Complex lipids in fasting plasma of SPIROMICS participants without COPD (lipid-oriented positive-ion panel)

SPIROMICS follows adults aged 40 to 80 with a heavy smoking history, together with some never smokers, to study subtypes and progression of chronic obstructive pulmonary disease. Fasting plasma from participants without COPD was extracted with methanol and analysed by a reversed-phase positive-ion method tuned for lipophilic molecules such as phospholipids, sphingolipids, acylcarnitines and fat-soluble vitamins.

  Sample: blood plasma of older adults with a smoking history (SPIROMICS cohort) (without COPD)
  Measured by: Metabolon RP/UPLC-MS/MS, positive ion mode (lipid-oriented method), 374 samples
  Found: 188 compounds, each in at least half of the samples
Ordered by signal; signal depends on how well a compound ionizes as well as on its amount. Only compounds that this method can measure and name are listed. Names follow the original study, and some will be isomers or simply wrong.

  PC 16:0/18:2
  PC 18:0/18:2 (tentative)
  PC 16:0/18:1
  PC 16:0/20:4
  PC 18:0/20:4
  SM 18:1;O2/24:1 or SM 18:2;O2/24:0 (tentative)
  SM 34:1;O2
  PC 16:0/20:3 (tentative)
  LPC 16:0
  SM 18:1;O2/22:0 (tentative)
  PC 16:0/22:6
  alpha-Tocopherol
  SM 42:3;O2 (tentative)
  PC 18:0/18:1
  SM 18:1;O2/22:1 or SM 18:2;O2/22:0 or SM 16:1;O2/24:1 (tentative)
  Cholesterol
  SM 18:1;O2/24:0
  LPC 18:2
  LPC 18:0
  SM 38:1;O2 (tentative)
  SM 18:1;O2/23:0 (tentative)
  SM 18:2;O2/16:0 or SM 18:1;O2/16:1 (tentative)
  SM 41:2;O2 (tentative)
  PC 18:2/18:2
  PC 18:0/22:6
  LPC 18:1
  SM 18:1;O2/18:0
  SM 18:1;O2/14:0 or SM 16:1;O2/16:0 (tentative)
  SM 39:1;O2 (tentative)
  PE P-18:0/20:4 (tentative)
  PC 16:0/16:1 (tentative)
  PC 18:2/20:4 (tentative)
  SM 33:1;O2 (tentative)
  SM 18:1;O2/18:1 or SM 18:2;O2/18:0
  SM 18:0;O2/16:0 (tentative)
  PC 16:0/16:0
  PC P-16:0/18:2 (tentative)
  PE 18:0/20:4
  PI 18:0/20:4
  LPC 20:4 (tentative)
  PC P-16:0/20:4 (tentative)
  PE 18:0/18:2 (tentative)
  Retinol
  gamma-Tocopherol or beta-Tocopherol
  SM 35:1;O2
  Bilirubin
  SM 38:2;O2 (tentative)
  Piperine
  PE P-16:0/20:4 (tentative)
  PC 18:1/22:6 (tentative)
  SM 18:2;O2/24:2 (tentative)
  CAR 8:0
  PC P-16:0/18:1 (tentative)
  PC 16:0/18:0
  PE P-18:0/18:2 (tentative)
  SM 37:1;O2 (tentative)
  CAR 10:1
  CAR 10:0
  CAR 18:1
  PC P-16:0/16:0 (tentative)
  SM 40:3;O2 (tentative)
  PI 18:0/18:2
  SM 36:0;O2 (tentative)
  CAR 14:1 (tentative)
  LPC 16:1 (tentative)
  LacCer 18:1;O2/16:0
  Carotene diol
  SM 18:2;O2/23:1 (tentative)
  PE 16:0/20:4 (tentative)
  PC 14:0/16:0
  PE 16:0/22:6 (tentative)
  DG 18:2_18:2 (tentative)
  CAR 16:0
  SM 39:2;O2 (tentative)
  PC 14:0/20:4 (tentative)
  PE 18:0/18:1
  CAR 12:1
  PE 16:0/18:2
  PE 16:0/18:1
  SM 18:2;O2/18:1 (tentative)
  SM 18:0;O2/22:0 (tentative)
  SM 43:1;O2 (tentative)
  SM 38:0;O2 (tentative)
  LPE 20:4 (tentative)
  HexCer 18:1;O2/16:0
  PE 18:0/22:6 (tentative)
  Cer 18:1;O2/16:0
  PE 18:1/20:4 (tentative)
  CAR 18:2 (tentative)
  beta-Cryptoxanthin
  CAR 12:0
  LPE 18:0
  SM 32:2;O2 (tentative)
  PE 18:1/18:2 (tentative)
  CAR 18:0
  PC 18:2/18:3 (tentative)
  Cer 42:3;O2 (tentative)
  LPE 16:0
  LPE 18:1
  PE P-18:0/18:1
  PE P-16:0/18:2 (tentative)
  LPC P-16:0 (tentative)
  PE P-16:0/18:1 (tentative)
  SM 18:0;O2/14:0 (tentative)
  PI 16:0/18:2
  PI 18:0/18:1 (tentative)
  PI 16:0/18:1 (tentative)
  HexCer 18:1;O2/22:0 (tentative)
  CAR 10:0;OH
  LPC 18:3 (tentative)
  Cer 38:1;O2 (tentative)
  DG 18:1_18:2
  LacCer 18:1;O2/24:1 (tentative)
  SM 18:1;O2/16:0;O
  Cer 18:1;O2/18:0 (tentative)
  Sphingosine 1-phosphate
  Cer 18:2;O2/22:0 (tentative)
  CAR 11:1
  PC P-16:0/16:1 (tentative)
  CAR 16:1 (tentative)
  SM 38:3;O2 (tentative)
  CAR 14:0
  Palmitoylcholine
  Linoleoylcholine (tentative)
  DG 18:2_20:4 (tentative)
  SM 31:1;O2 (tentative)
  HexCer 18:2;O2/22:0 (tentative)
  SM 33:2;O2 (tentative)
  PC 16:1/18:3 (tentative)
  DG 18:1_20:4 (tentative)
  CAR 26:0 (tentative)
  HexCer 18:1;O2/24:1;OH (tentative)
  Stearoylcholine (tentative)
  Arachidonoylcholine
  PE 18:1/22:6 (tentative)
  LPE P-18:0 (tentative)
  DG 16:1_18:2 (tentative)
  Oleoylcholine
  CAR 24:0 (tentative)
  HexCer 18:1;O2/18:0
  Cer 40:2;O2 (tentative)
  CAR 20:1 (tentative)
  Biliverdin
  PE-Cer 18:1;O2/16:0
  Heme
  LPC 24:0
  LacCer 18:1;O2/22:0 (tentative)
  LPE P-16:0 (tentative)
  DG 34:3 (tentative)
  CAR 26:1 (tentative)
  Bilirubin (tentative)
  2-Aminooctanoic acid
  PS 18:0_18:1
  Cer 18:2;O2/16:0 (tentative)
  Cer 18:0;O2/16:0
  CAR 18:3 (tentative)
  CAR 20:4
  CAR 17:0 (tentative)
  CAR 20:2 (tentative)
  Cer 18:2;O2/18:0 (tentative)
  Cer 32:1;O2 (tentative)
  Deoxycholic acid
  HexCer 18:2;O2/23:0 (tentative)
  CAR 20:3 (tentative)
  CAR 9:0
  Sphinganine 1-phosphate
  CAR 24:1 (tentative)
  Stearoyl ethanolamide
  CAR 20:0 (tentative)
  LPE P-18:1 (tentative)
  Docosahexaenoylcholine
  Cer 17:1;O2/16:0 (tentative)
  Cholest-4-en-3-one
  DG 18:2_22:6 (tentative)
  Sphingosine
  Dihomo-linolenoylcholine
  Cer 18:0;O2/18:0 (tentative)
  CAR 18:0;DC (tentative)
  LPC 26:0 (tentative)
  CAR 18:1;DC (tentative)
  CAR 22:0 (tentative)
  CAR 18:1;OH
  DG 18:1_18:1 (tentative)
  Campesterol
  Sphinganine
  CAR 22:4 (tentative)
  CAR 22:6 (tentative)
  Cer 35:1;O2 (tentative)

Phosphatidylcholines carrying palmitate or stearate with linoleate, oleate or arachidonate lead the list, followed closely by sphingomyelins and lysophosphatidylcholine 16:0, the main phospholipids of circulating lipoproteins. alpha-Tocopherol and cholesterol are also prominent. Long-chain acylcarnitines and ceramides sit further down, consistent with their low plasma levels.